## Caenorhabditis elegans obr-4 (Oxysterol-binding protein)

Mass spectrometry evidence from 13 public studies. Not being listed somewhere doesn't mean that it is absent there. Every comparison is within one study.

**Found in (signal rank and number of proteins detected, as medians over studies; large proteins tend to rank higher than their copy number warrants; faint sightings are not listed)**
- whole animal  #2500 of 5500 (2 studies, 2400 to 2700)
- young adult  #2500 of 5200 (2 studies, 2300 to 2600)
- whole organism  #2400 of 4300 (4 studies, 1800 to 3500)
- whole body  #3100 of 5100 (3 studies, 2500 to 3100)

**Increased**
- adult day 10 vs adult day 5 [single whole adult Caenorhabditis elegans worms]: 2.3× (n=10)
- added Sip1 vs no added chaperone [insoluble fraction of lysate from non-synchronized hsp-17 deletion Caenorhabditis elegans heated at 37 °C]: 2× (n=4)
- adult day 12 vs adult day 2, both control RNAi [whole adult Caenorhabditis elegans worms fed E. coli HT115]: 1.7× (n=5)

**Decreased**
- added Sip1 vs no added chaperone [soluble fraction of lysate from non-synchronized hsp-17 deletion Caenorhabditis elegans heated at 37 °C]: 1.9× (n=4)